## Gallus gallus GLUL Glutamine synthetase

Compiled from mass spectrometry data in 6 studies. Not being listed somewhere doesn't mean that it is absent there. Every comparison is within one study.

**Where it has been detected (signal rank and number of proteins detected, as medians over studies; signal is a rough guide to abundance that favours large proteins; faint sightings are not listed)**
* liver [no. 52 of 3300 (2 studies, 45 to 59)]
* brain [no. 580 of 6300 (1 study)]
* breast muscle [no. 600 of 1300 (1 study)]
* bursa of Fabricius (Gallus gallus with Reticuloendotheliosis virus) [no. 2000 of 5600 (1 study)]
* midbrain [no. 2400 of 5800 (1 study)]